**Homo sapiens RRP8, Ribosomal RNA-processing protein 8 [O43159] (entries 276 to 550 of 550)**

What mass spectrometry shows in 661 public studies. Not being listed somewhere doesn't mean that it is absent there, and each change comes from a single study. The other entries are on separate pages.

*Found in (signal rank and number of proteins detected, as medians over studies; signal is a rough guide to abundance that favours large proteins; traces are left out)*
• memory T cells — rank 3100 of 5500 (1 study)
• BeWo b30 cells — rank 2600 of 4000 (1 study)
• PC-3 cells — rank 3400 of 6900 (7 studies, 610 to 4300)
• UT-7 cells — rank 3200 of 5900 (1 study)
• tumor pericytes — rank 3100 of 5600 (1 study)
• Calu-3 cells — rank 3600 of 7400 (2 studies, 3500 to 3700)
• QBI-293 cells — rank 3500 of 7000 (1 study)
• H441 cells — rank 3700 of 7700 (2 studies, 3300 to 4000)
• aortic endothelial cells — rank 3900 of 8600 (1 study)
• enteroids — rank 3400 of 6300 (1 study)
• oral squamous cell carcinoma — rank 2800 of 4600 (1 study)
• Mast97 cells — rank 3900 of 8700 (1 study)
• LS174T cells — rank 3300 of 6000 (1 study)
• HPNE cells — rank 3000 of 4900 (1 study)
• CD34+ bone marrow cells — rank 2700 of 4100 (1 study)
• Caco-2 cells — rank 3100 of 5200 (3 studies, 2800 to 4100)
• SK-N-SH cells (Homo sapiens with Severe acute respiratory syndrome coronavirus 2) — rank 2900 of 4600 (1 study)
• exocrine pancreas — rank 3300 of 5800 (2 studies, 2800 to 3800)
• BJ-5ta cells — rank 3400 of 6400 (1 study)
• RH36 cells — rank 2800 of 4300 (1 study)
• HFFF2 cells (Homo sapiens with Human betaherpesvirus 5) — rank 3600 of 6800 (1 study)
• HCT116 cells — rank 3500 of 6700 (14 studies, middle half 3400 to 3800)
• endothelial cells — rank 2800 of 4300 (1 study)
• hepatocytes — rank 3100 of 5200 (2 studies, 3100 to 3200)
• peripheral blood mononuclear cells — rank 3300 of 5900 (1 study)
• retinal pigment epithelium — rank 3700 of 7100 (1 study)
• skin fibroblasts — rank 2900 of 4500 (3 studies, 2300 to 2900)
• brain microvascular endothelial cells — rank 3200 of 5300 (3 studies, 2300 to 3300)
• OVSAHO cells — rank 3100 of 5000 (1 study)
• renal proximal tubular epithelial cells (Homo sapiens with BK polyomavirus) — rank 3800 of 7500 (1 study)
• blood outgrowth endothelial cells — rank 4000 of 8300 (1 study)
• Calu-3 cells (Homo sapiens with Severe acute respiratory syndrome coronavirus 2) — rank 3800 of 7400 (3 studies, 3500 to 4000)
• dermal fibroblasts — rank 3400 of 6200 (4 studies, 2300 to 5400)
• Caco-2 cells (Homo sapiens with Severe acute respiratory syndrome coronavirus 2) — rank 3100 of 5100 (4 studies, 2700 to 4000)
• induced pluripotent stem cells — rank 3900 of 7800 (11 studies, middle half 2900 to 4500)
• SET-2 cells — rank 3400 of 5900 (1 study)
• pericytes (Homo sapiens with Human immunodeficiency virus 1 with Severe acute respiratory syndrome coronavirus 2) — rank 3600 of 6500 (1 study)
• GAMG cells — rank 3700 of 7000 (2 studies, 3600 to 3700)
• HUVEC-CS cells — rank 3400 of 5900 (1 study)
• fibroblasts (Homo sapiens with human cytomegalovirus) — rank 3600 of 6600 (1 study)
• renal proximal tubular epithelial cells — rank 3900 of 7500 (1 study)
• NCI-H660 cells — rank 4300 of 9500 (1 study)
• MDA-MB-468 cells — rank 4000 of 8200 (2 studies, 3500 to 4600)
• hESC-derived organoids — rank 3800 of 7200 (1 study)
• HSMM-C3 cells — rank 2900 of 4100 (1 study)
• keratinocytes — rank 3100 of 4900 (1 study)
• bone marrow plasma cells — rank 3500 of 5900 (1 study)
• granulosa cells — rank 3200 of 5200 (2 studies, 2500 to 4000)
• osteoblasts — rank 3800 of 7100 (1 study)
• liver endothelial cells — rank 4100 of 8400 (1 study)
• CD4+CCR6+ T cells — rank 3200 of 5000 (1 study)
• bronchial epithelial cells (Homo sapiens with Severe acute respiratory syndrome-related coronavirus) — rank 3300 of 5400 (1 study)
• MAST109 cells — rank 4200 of 8700 (1 study)
• medulloblastoma — rank 4100 of 8200 (1 study)
• midbrain organoids — rank 3600 of 6300 (1 study)
• MFM223 and MDA-MB-231 cells — rank 3800 of 6900 (1 study)
• pluripotent stem cells — rank 3400 of 5600 (1 study)
• hepatic stellate cells — rank 3700 of 6400 (1 study)
• peripheral blood AML blasts — rank 3400 of 5500 (1 study)
• iPSC-derived myoblasts — rank 3500 of 5700 (1 study)
• skin tumor — rank 3700 of 6500 (1 study)
• NCI-H1975 cells — rank 4100 of 7900 (1 study)
• Ewing sarcoma cells — rank 3900 of 7300 (1 study)
• medulloblastoma tumor — rank 4200 of 8300 (1 study)
• SCC13 cells — rank 3000 of 4400 (1 study)
• OVCAR-8 cells — rank 3600 of 6000 (1 study)
• IMR-90 cells — rank 4000 of 7500 (1 study)
• trophoblast stem cells — rank 3000 of 4400 (1 study)
• HEK293 Flp-In cells — rank 4300 of 8400 (1 study)
• EBC-1 cells — rank 3900 of 7100 (1 study)
• colorectal tumor — rank 4700 of 10000 (1 study)
• mammary xenograft tumor (Homo sapiens with Mus musculus) — rank 4200 of 8100 (1 study)
• dermal microvascular endothelial cells — rank 3800 of 6700 (2 studies, 3800 to 3900)
• tonsil — rank 3300 of 5000 (1 study)
• lentoid bodies — rank 4400 of 8700 (1 study)
• lung microvascular endothelial cells — rank 3200 of 4600 (1 study)
• cholangiocytes — rank 4100 of 7500 (1 study)
• pericytes — rank 3800 of 6500 (1 study)
• pericytes (Homo sapiens with Severe acute respiratory syndrome coronavirus 2) — rank 3800 of 6500 (1 study)
• pelvis — rank 3500 of 5400 (1 study)
• iPSC-derived astrocytes (Homo sapiens with JC polyomavirus) — rank 4200 of 7600 (1 study)
• bronchial epithelial cells (Homo sapiens with Severe acute respiratory syndrome coronavirus 2) — rank 3500 of 5400 (1 study)
• HPAC cells — rank 3700 of 6100 (1 study)
• foreskin fibroblasts — rank 4100 of 7200 (1 study)
• OECM-1 cells — rank 3900 of 6700 (1 study)
• iPSC-derived astrocytes — rank 4000 of 6800 (3 studies, 1000 to 4700)
• iPSC-derived neural cells — rank 4400 of 8300 (1 study)
• DKFZ-BT40 cells — rank 3600 of 5600 (1 study)
• umbilical vein endothelial cells — rank 3800 of 6200 (2 studies, 3500 to 4100)
• MelJuSo cells — rank 4000 of 6700 (1 study)
• COR-L24 cells — rank 4500 of 8500 (1 study)
• BT-549 cells — rank 4100 of 7200 (2 studies, 4000 to 4300)
• jejunal enteroids — rank 4000 of 6700 (1 study)
• skin organoid epidermis — rank 4100 of 7100 (1 study)
• SKOV3-IP1 cells — rank 3900 of 6300 (1 study)
• HFFF2 cells — rank 4100 of 6700 (1 study)
• liver — rank 4200 of 7000 (3 studies, 3700 to 4600)
• pancreas — rank 4000 of 6200 (1 study)
• SaOS-2 cells — rank 4200 of 7000 (1 study)
• tumor — rank 4000 of 6200 (1 study)
• lung — rank 5000 of 9800 (2 studies, 4600 to 5400)
• breast — rank 3900 of 5900 (1 study)
• iPSC-derived retinal pigment epithelium — rank 4400 of 7600 (1 study)
• HFF-1 cells — rank 4300 of 7200 (2 studies, 3300 to 5300)
• embryoid bodies — rank 4300 of 7200 (1 study)
• WM239A cells — rank 4300 of 7200 (1 study)
• mesangial cells — rank 4200 of 6800 (1 study)
• iPSC-derived cardiac cells — rank 4200 of 6800 (1 study)
• fibroblasts (Homo sapiens with Human betaherpesvirus 5) — rank 4300 of 6900 (1 study)
• prostate cancer organoids — rank 4300 of 7100 (1 study)
• lymphoma cell lines — rank 5000 of 9100 (1 study)
• colon cancer cells — rank 4100 of 6100 (1 study)
• liver spheroids — rank 4100 of 5900 (1 study)
• microglia — rank 4500 of 7200 (1 study)
• endothelial colony forming cells — rank 4800 of 8300 (1 study)
• Ishikawa cells — rank 4400 of 6800 (1 study)
• organotypic epidermis — rank 4400 of 6700 (1 study)
• LPS141 cells — rank 4400 of 6600 (1 study)
• fibroblasts (Homo sapiens with Murine respirovirus) — rank 4600 of 7300 (1 study)
• cancer-associated fibroblasts — rank 4300 of 6400 (1 study)
• iPSC-derived macrophages — rank 5200 of 9100 (1 study)
• pancreatic neuroendocrine neoplasm — rank 4600 of 7000 (1 study)
• liver metastasis — rank 4600 of 7000 (1 study)
• kidney tubulointerstitium — rank 4600 of 6800 (1 study)
• urothelial cells (Homo sapiens with BK polyomavirus) — rank 4900 of 7500 (1 study)
• melanoma — rank 4800 of 7400 (2 studies, 4700 to 5000)
• neural stem cells — rank 5200 of 8400 (2 studies, 4700 to 5600)
• ovarian tumor — rank 5300 of 8900 (1 study)
• urothelial cells — rank 4900 of 7500 (1 study)

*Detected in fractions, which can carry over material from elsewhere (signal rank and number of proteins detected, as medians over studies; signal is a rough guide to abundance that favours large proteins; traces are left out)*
• HCT116 cells, nucleoli — rank 120 of 970 (1 study)
• HEK293 cells, exported nanoparticle-condensate complexes — rank 210 of 2500 (1 study)
• RPE1 cells, chromatin — rank 620 of 4600 (1 study)
• HL-60 cells, nucleus — rank 340 of 1300 (1 study)
• HEK293 cells, Sarkosyl-soluble fraction — rank 600 of 3300 (1 study)
• Huh7 cells, nucleus — rank 710 of 4200 (1 study)
• U2OS cells, chromatin — rank 680 of 3600 (2 studies, 450 to 900)
• H1299 cells, nuclear inclusions — rank 780 of 3300 (1 study)
• foreskin fibroblasts, nucleus — rank 980 of 4500 (1 study)
• HEK293T cells, microsomes — rank 1200 of 6400 (1 study)
• HEK293 cells, chromatin — rank 1100 of 4500 (1 study)
• MDA-MB-231 cells, nucleus — rank 1200 of 4600 (1 study)
• naive pluripotent stem cells, chromatin — rank 1400 of 5600 (1 study)
• HEK293F cells, nucleus — rank 1500 of 5100 (1 study)
• fibroblasts, nucleus (Homo sapiens with Murine respirovirus) — rank 1800 of 6600 (1 study)
• fibroblasts, nucleus — rank 1800 of 6600 (1 study)

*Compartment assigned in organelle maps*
• nucleus — U2OS cells, NCI-H1568 cells, NCI-H1975 cells, NCI-H2009 cells, NCI-H727 cells, Flp-In 293 cells, liver, SGBS adipocytes, SGBS preadipocytes, iNeurons
• nucleus, including nucleolus — HCC827 cells, MCF7 cells, NCI-H322 cells, U251 cells

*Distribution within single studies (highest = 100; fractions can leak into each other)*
• SK-BR-3 cells 100, LCC2 cells 80, BT-549 cells 72, MCF7 cells 65, down to HCC70 cells 46
• HT-29 cells 100, RKO cells 58, induced pluripotent stem cells 45
• PLB-985 cells 100, Kasumi-1 cells 94, Mono-Mac-6 cells 85, SD-1 cells 80, down to SET-2 cells 41
• A375 cells 100, SK-MEL-1 cells 99, G-361 cells 97, RPMI-7951 cells 58, down to SK-MEL-3 cells 41
• SU.86.86 cells 100, TT cells 77, KYSE-270 cells 74, COR-L24 cells 41
• HEK293T cells 100, U2OS cells 88, RPE1 cells 60, HCT116 cells 49
• HLE cells 100, HuH-1 cells 99, HepG2 cells 89, HLF cells 85, down to SNU-387 cells 38
• SK-MEL-2 cells 100, SK-MEL-147 cells 93, K562 cells 88, BLM cells 71, down to LPS141 cells 14
• MIA PaCa-2 cells 100, AsPC-1 cells 91, PANC-1 cells 87, Panc 10.05 cells 77, down to HPAC cells 46
• HLE cells 100, HuH-1 cells 100, HepG2 cells 89, HLF cells 85, down to SNU-387 cells 39
• GIN28 cells 100, astrocytes 92, GIN31 cells 57, GIN8 cells 49
• K562 cells 100, NOMO-1 cells 56, MOLM-16 cells 40
• fractions of HEK293T cells: microsomes 100, whole 41, SEC61b-positive ER membrane vesicles 41

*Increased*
• riboflavin-deficient vs 1 µM riboflavin medium, 144 h — human A375 melanoma cells — 2.1x (n=5)
• colorectal cancer tumor vs adjacent normal tissue — colon tissue from colorectal cancer patients — 1.8x (n=45)
• cPDS vs untreated — human HEK293T cells — 1.6x (n=5)
• narciclasine (24 h) vs DMSO — human HMC3 microglial cells — 1.5x (n=3)
• 50 µM mitragynine (24 h) vs DMSO vehicle — human HT-29 colorectal adenocarcinoma cells — 1.5x (n=5)
• Inflachromene (5 days) vs untreated — proliferative early-passage human IMR90 lung fibroblasts — 1.7x (n=3)
• induced hepatocytes vs iPSCs, both control — induced hepatocytes differentiated from human iPSCs in culture vs human induced pluripotent stem cells — 1.8x (n=5)
• day 60 vs day 5 of maturation, wild type — human iPSC-derived cardiomyocytes — 5.1x (n=3)
• day 7 of differentiation vs day 0 iPSCs — human Ff-I01 iPSCs differentiated into hepatocyte-like cells in 2D culture — 1.5x (n=3)
• day 13 of differentiation vs day 0 iPSCs — human Ff-I01 iPSCs differentiated into hepatocyte-like cells in 2D culture — 1.6x (n=3)
• day 17 of differentiation vs day 0 iPSCs — human Ff-I01 iPSCs differentiated into hepatocyte-like cells in 2D culture — 2.9x (n=2)
• day 21 of differentiation vs day 0 iPSCs — human Ff-I01 iPSCs differentiated into hepatocyte-like cells in 2D culture — 2.1x (n=3)
• 10-fold excess cysteine vs complete medium (24 h) — human K562 cells — 1.8x (n=4)
• hepatocellular carcinoma tumor vs adjacent non-tumor tissue — liver tissue from patients with hepatocellular carcinoma — 1.9x (n=124)
• JPH203 vs untreated — human MIA PaCa-2 pancreatic cancer cells — 1.3x (n=3)
• signet ring carcinoma cells vs non-cancerous epithelial cells — laser-microdissected cells from formalin-fixed prostate tissue of a patient with signet ring cell carcinoma — 1.8x (n=3)
• TBXT-inhibiting DARPin D4 vs control DARPin E3_5, both with non-targeting sgRNA — human UM-Chor1 chordoma cells expressing Cas9 — 1.8x (n=3)
• TBXT-inhibiting DARPin D4 vs control DARPin E3_5, both with IGFBP3 knockout — human UM-Chor1 chordoma cells expressing Cas9 — 1.8x (n=3)
• reconditioning with whole blood vs decellularized — tissue-engineered human veins — 1.6x (n=15)

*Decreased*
• 22Rv1 prostate cancer cells vs benign RWPE-1 cells, both in MEM — human 22Rv1 prostate cancer cells vs human RWPE-1 benign prostate epithelial cells — 2.1x (n=3)
• osteogenic induction for 14 days vs growth medium (day 0), mock control cells — human ASC/TERT1 adipose-derived mesenchymal stem cells carrying an empty vector — 2.6x (n=3)
• prototypic OROV BeAn infection vs mock — brain organoids derived from human induced pluripotent stem cells — 1.6x (n=3)
• BT-549 triple-negative breast cancer cells vs non-tumorigenic MCF-10A cells — human BT-549 breast cancer cells vs human MCF-10A breast epithelial cells — 1.6x (n=9)
• SARS-CoV-2 infection (24 h) vs mock — human Calu-3 cells — 1.3x (n=3)
• day 70 vs day 0 of differentiation — human cerebral organoids derived from stem cells — 1.4x (n=4)
• day 120 vs day 0 of differentiation — human cerebral organoids derived from stem cells — 1.4x (n=4)
• cortical organoids (IDMA medium) vs undifferentiated iPSCs — 10-week cortical organoids differentiated from human induced pluripotent stem cells vs human induced pluripotent stem cells (UCLiOO017-A-1 line) — 4.3x (n=3)
• cortical organoids (BrainPhys medium) vs undifferentiated iPSCs — 10-week cortical organoids differentiated from human induced pluripotent stem cells vs human induced pluripotent stem cells (UCLiOO017-A-1 line) — 11x (n=3)
• FBL knockdown vs scrambled control, 48 h — cultured human cells — 1.4x (n=3)
• LIN28B siRNA vs non-targeting control siRNA — human Daoy medulloblastoma cells — 1.5x (n=3)
• CB039 (24 h) vs DMSO — human HCT-116 colon cancer cells — 1.6x (n=4)
• CB093 (24 h) vs DMSO — human HCT-116 colon cancer cells — 1.7x (n=4)
• indisulam (24 h) vs DMSO — human HCT116 cells — 2.1x (n=6)
• Httex1 72Q-GFP vs GFP alone — urea-soluble insoluble fraction of human HEK293 cells transfected with huntingtin exon 1 constructs — 1.6x (n=3)
• PSTK knockout vs wild type — human HT-1080 cells — 2x (n=5)
• PSTK knockout vs wild type, both treated with BSO — human HT-1080 cells — 2x (n=5)
• day 7 vs day 0 of differentiation — human imBMEP-A immortalized bone marrow erythroid progenitor cells — 3.5x (n=8)
• apical-out suspension culture vs Matrigel culture, both in differentiation medium for 6 days — human jejunal enteroids derived from adult stem cells — 1.7x (n=4)
• chronic BRAF-inhibitor resistant vs parental, both DMSO-treated — human K029A melanoma cells — 1.5x (n=3)
• day 15 of differentiation vs day 0, wild type — human LUHMES cells differentiated towards neurons in culture — 1.5x (n=3)
• doxycycline-induced expanded PABPN1 (Ala16) vs vehicle — soluble nuclear fraction of human MB135 myoblasts with inducible PABPN1 Ala16 — 1.7x (n=3)
• PLXNB2 siRNA knockdown vs control siRNA, both as clusters — human MDA-MB-231 breast cancer cells — 1.5x (n=3)
• palbociclib (7 days) vs DMSO, in serum-containing medium — human MDA-MB-231 breast cancer cells — 1.9x (n=2)
• palbociclib (7 days) vs DMSO, serum-free medium for the last 24 h — human MDA-MB-231 breast cancer cells — 1.7x (n=3)
• MDA-MB-231 triple-negative breast cancer cells vs non-tumorigenic MCF-10A cells — human MDA-MB-231 breast cancer cells vs human MCF-10A breast epithelial cells — 1.8x (n=9)
• RMC-7977 (168 h) vs DMSO — human PANC-1 pancreatic cancer cells — 1.7x (n=3)
• 5 uM brequinar (7 days) vs DMSO — human PaTu-8902 pancreatic cancer cells — 2.4x (n=3)
• JNJ-64619178 plus indisulam (96 h) vs DMSO — human PSN1 pancreatic cancer cells — 1.5x (n=8)
• day 8 vs day 0 of neuronal induction, 2D culture — human ReNcell neural stem cells differentiated into neurons — 1.5x (n=2)
• day 18 vs day 0 of neuronal induction, 2D culture — human ReNcell neural stem cells differentiated into neurons — 1.4x (n=2)
• differentiated vs undifferentiated, wild type — human SH-SY5Y neuroblastoma cells — 2x (n=3)
• retinoic acid in 3% FBS for 6 days vs undifferentiated — human SH-SY5Y neuroblastoma cells — 1.6x (n=3)
• MZ1-resistant vs parental — human SUM159 breast cancer cells — 1.6x (n=4)
• 40 nM bis-HTE-dd-cGAMP for 18 h vs untreated — human THP-1 monocytic cells — 1.5x (n=4)
• prostratin vs untreated — human U1 promonocytic cells latently infected with HIV-1 — 1.3x (n=3)

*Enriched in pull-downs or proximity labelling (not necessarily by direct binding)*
• p62 pull-down vs IgG control, untreated cells — anti-p62 immunoprecipitates from human A549 cells vs IgG control immunoprecipitates from human A549 cells — 4.1x (n=4)
• anti-SND1 pull-down vs IgG, uninfected cells — co-immunoprecipitations from human A549-ACE2 cells — 2.9x (n=2)
• anti-SND1 pull-down vs IgG, SARS-CoV-2 infected cells — co-immunoprecipitations from human A549-ACE2 cells — 2.5x (n=2)
• CBX2 pull-down vs parental control — nuclear extract pull-downs from human diffuse midline glioma cells — 2.1x (n=3)
• SpCas9-Flag pull-down vs negative control pull-down — anti-FLAG pull-downs from human DU145 cells — 2.2x (n=3)
• guanidine-extracted ECM-enriched fraction vs tissue lysis buffer soluble fraction — engineered vascular tissues (fibrin-based 3D hydrogels) from primary human aortic smooth muscle cells, deglycosylated — 6x (n=7)
• ADAR1 p110 wild-type bait vs GFP control bait, no interferon — tagged-bait pull-downs from human Flp-In T-REx 293 cells — quantified only in p110 WT untreated (n=3)
• ADAR1 p150 wild-type bait vs GFP control bait, no interferon — tagged-bait pull-downs from human Flp-In T-REx 293 cells — quantified only in p150 WT untreated (n=2)
• ADAR1 p110 wild-type bait vs GFP control bait, interferon treated — tagged-bait pull-downs from human Flp-In T-REx 293 cells — quantified only in p110 WT IFN (n=3)
• ADAR1 p150 wild-type bait vs GFP control bait, interferon treated — tagged-bait pull-downs from human Flp-In T-REx 293 cells — quantified only in p150 WT IFN (n=3)
• UTP4-GFP pull-down vs control — anti-GFP pull-downs from human HCT116 cells — 5.1x (n=3)
• anti-CCT3 IP vs mock IgG IP, nuclear fraction — pull-downs from the nuclear fraction of DSP-crosslinked human HEK293-F cells — quantified only in nucleus CCT3 (n=4)
• GlcNAz labeling vs no GlcNAz — GlcNAz click-chemistry pull-downs from human HEK293T cells — 5.1x (n=3)
• BmTyr with Cu labeling vs untransfected — human HEK293T cells, nucleus proximity-labeling samples — 7.9x (n=3)
• wild-type eGFP-FUS co-IP vs FLAG-eGFP control co-IP — anti-GFP co-IPs from human HEK293T cells expressing eGFP-tagged proteins — quantified only in WT FUS (n=3)
• organic solvent extraction followed by Ti4+-IMAC capture vs total cell lysate — human 293T cells — 16x (n=3)
• K1 anti-dsRNA antibody pull-down vs control, after RNase T1 treatment — anti-dsRNA antibody pull-downs from RNase T1-treated human HEK293T cell lysate — quantified only in K1 antibody (n=4)
• MYB ChIP vs IgG ChIP, both DMSO-treated — ChIP pull-downs of crosslinked chromatin from human Jurkat cells — 3.6x (n=4)
• His6-Max pull-down vs His6-GFP control pull-down — His6-tagged bait pull-downs on m-IMAC columns from human MCF-7 cell lysate — 5.4x (n=3, technical repeats)
• EVI1 IP vs IgG IP, in 4x PLASS control cells — anti-EVI1 immunoprecipitates from nuclear lysates of human MUTZ3 cells vs IgG control immunoprecipitates from nuclear lysates of human MUTZ3 cells — quantified only in EVI1 IP PLASS (n=3)
• EVI1 IP vs IgG IP, in 4x PLDLS cells — anti-EVI1 immunoprecipitates from nuclear lysates of human MUTZ3 cells vs IgG control immunoprecipitates from nuclear lysates of human MUTZ3 cells — quantified only in EVI1 IP PLDLS (n=3)
• Flag-VHL pull-down vs control pull-down — anti-FLAG pull-downs from human RCC4 cells — quantified only in Flag-VHL (n=3)
• GFP-FAM111A wild type with doxycycline vs no doxycycline — GFP-Trap pull-downs from human U2OS cells with doxycycline-inducible GFP-FAM111 constructs — quantified only in FAM111A WT (n=3)

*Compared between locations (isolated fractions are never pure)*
• nucleus vs cytosol, resting cells — Homo sapiens CD4+ T cells — 4.8x higher (n=3)
• nucleus vs cytoplasm in mock-infected cells — Homo sapiens cultured cells — 210x higher (n=4)
• cultured fibroblasts vs cultured keratinocytes — Homo sapiens — 2.2x lower (n=5)
• nuclear vs cytoplasmic fraction, mock-infected — Homo sapiens foreskin fibroblasts — quantified only in Nucleus mock (n=3)
• immortalized HCMEC/D3 cells vs primary HBMVEC — Homo sapiens — 1.6x lower (n=3)
• nuclear fraction vs cytoplasmic fraction — Homo sapiens HEK293F cells — quantified only in nucleus input (n=4)
• microsomes vs cell lysate — human HEK293T cells expressing cleavable epitope-tagged REEP5 — 2.4x higher (n=3)
• microsomes vs cell lysate — human HEK293T cells expressing cleavable epitope-tagged SEC61b — 2.2x higher (n=3)
• HepG2 cells vs PH5CH hepatocytes — Homo sapiens — 2.2x higher (n=3)
• HLE cells vs PH5CH hepatocytes — Homo sapiens — 2.4x higher (n=3)
• HT-29 cells vs iPSCs — Homo sapiens — 2.2x higher (n=3)
• nucleus vs cytosol — human neural stem cells — 2.4x higher (n=4)
• hSYN1::dTomato+ neurons vs SOX2::EGFP+ progenitors at day 60 — Homo sapiens — 1.6x lower (n=3)
• islets vs exocrine tissue, non-pregnant — Homo sapiens — 1.6x lower (n=6)

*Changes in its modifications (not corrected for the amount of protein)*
• S104 phosphorylation (O43159): MRTX1257 (24 h) vs DMSO — human MIA PaCa-2 pancreatic cancer cells — 1.3x higher (n=4)
• S104 phosphorylation (O43159): kinase-dead DYRK1A(K188R)-SFB vs wild-type DYRK1A-SFB overexpression — human RPE-1 retinal pigment epithelial cells — 1.5x lower (n=4)
• S104 and/or S106 phosphorylation (O43159): USP7 inhibitor (2 h) vs untreated — human retinal pigment epithelial cells — 1.6x lower (n=3)
• S104 and/or S106 phosphorylation (O43159): USP7 inhibitor (4 h) vs untreated — human retinal pigment epithelial cells — 1.6x lower (n=2)
• S104 and/or S106 phosphorylation (O43159): okadaic acid vs untreated — human retinal pigment epithelial cells — 1.4x lower (n=3)
• S106 phosphorylation (O43159): MRTX1257 (24 h) vs DMSO — human MIA PaCa-2 pancreatic cancer cells — 1.6x higher (n=4)
• S106 phosphorylation (O43159): MRTX1257 (72 h) vs DMSO — human SW837 colorectal cancer cells — 2.1x higher (n=4)
• S126 phosphorylation (O43159): LB-100 (4 µM, 12 h) vs untreated — human SW-480 colorectal adenocarcinoma cells — 2.3x higher (n=4)
• S171 phosphorylation (O43159): 10% serum (10 min) vs untreated — human DLD-1 cells — 2.1x lower (n=4)
• S171 phosphorylation (O43159): copanlisib (24 h) vs vehicle control (24 h) — human pancreatic ductal adenocarcinoma cells — 2.3x lower (n=3)
• S176 phosphorylation (O43159): MRTX1257 (24 h) vs DMSO — human NCI-H358 lung cancer cells — 1.3x lower (n=4)
• S176 phosphorylation (O43159): copanlisib (24 h) vs vehicle control (24 h) — human pancreatic ductal adenocarcinoma cells — 1.8x lower (n=3)
• S223 phosphorylation (O43159): MRTX1257 (24 h) vs DMSO — human MIA PaCa-2 pancreatic cancer cells — 1.4x lower (n=4)
• S223 phosphorylation (O43159): cisplatin for 24 h vs untreated, V5-CT45 cells — human OVCAR5 ovarian cancer cells — 2.2x lower (n=4)
• S223 phosphorylation (O43159): 4 days vs 0 min of differentiation — human pluripotent stem cells differentiating into cerebral organoids — 1.3x lower (n=4)
• S223 phosphorylation (O43159): 8 days vs 0 min of differentiation — human pluripotent stem cells differentiating into cerebral organoids — 1.4x lower (n=4)
• S230 phosphorylation (O43159): vvDD-IL2 vaccinia virus infection vs mock — human PANC-1 pancreatic carcinoma cells — 1.7x higher (n=4)
• S62 phosphorylation (O43159): activation for 6 h vs unstimulated — human Jurkat T cells — 1.6x higher (n=3)
• S62 and/or S64 phosphorylation (O43159): CT45 siRNA vs control siRNA, carboplatin — human 59M ovarian cancer cells — 1.7x higher (n=4)
• S62 and/or S64 phosphorylation (O43159): cisplatin for 24 h vs untreated, V5 control cells — human OVCAR5 ovarian cancer cells — 3.3x higher (n=4)
• S62 and/or S64 phosphorylation (O43159): cisplatin for 24 h vs untreated, V5-CT45 cells — human OVCAR5 ovarian cancer cells — 4x higher (n=4)
• S64 phosphorylation (O43159): activation for 6 h vs unstimulated — human Jurkat T cells — 1.7x higher (n=3)
• S80 phosphorylation (O43159): cisplatin for 24 h vs untreated, V5 control cells — human OVCAR5 ovarian cancer cells — quantified only in V5 untreated (n=4)